Proteins from human SH-SY5Y cell extract captured by S65-phosphorylated NEDD8 versus empty beads

NEDD8, a ubiquitin-like protein that activates cullin-RING ligases, carries a serine at position 65 that the kinase PINK1 can phosphorylate, as it does ubiquitin. Strep-tagged NEDD8 with phosphoserine 65 was produced in bacteria by genetic code expansion, immobilized and incubated with extract from SH-SY5Y neuroblastoma cells. Bound proteins were compared with those retained by empty beads using label-free mass spectrometry.

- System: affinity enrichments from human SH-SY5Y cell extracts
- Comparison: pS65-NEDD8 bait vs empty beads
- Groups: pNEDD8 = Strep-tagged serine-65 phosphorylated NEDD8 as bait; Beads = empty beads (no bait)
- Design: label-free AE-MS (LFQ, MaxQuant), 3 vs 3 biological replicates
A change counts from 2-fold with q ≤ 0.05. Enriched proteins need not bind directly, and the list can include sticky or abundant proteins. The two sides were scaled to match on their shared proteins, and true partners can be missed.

Of 902 proteins tested, 7 were enriched.

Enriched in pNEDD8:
gene name	accession	protein	fold change	consistent replicates
NAE1	Q13564	NEDD8-activating enzyme E1 regulatory subunit	5800-fold	3/3
UBA3	Q8TBC4	NEDD8-activating enzyme E1 catalytic subunit	4500-fold	3/3
USP5	P45974	Ubiquitin carboxyl-terminal hydrolase 5	450-fold	3/3
UCHL1	P09936	Ubiquitin carboxyl-terminal hydrolase isozyme L1	52-fold	3/3
HIP1	O00291	Huntingtin-interacting protein 1	4.3-fold	3/3
SQSTM1	Q13501	Sequestosome-1	2.9-fold	3/3
HSPA1B/HSPA1A	P0DMV9	Heat shock 70 kDa protein 1B	2.7-fold	3/3

The NEDD8-activating enzyme (NAE1, UBA3) is still strongly captured by the phosphorylated bait. The list also includes the deubiquitinases USP5 and UCHL1 and the inducible HSP70 chaperone HSPA1A/HSPA1B. The phosphorylated bait preparation contains traces of unmodified NEDD8.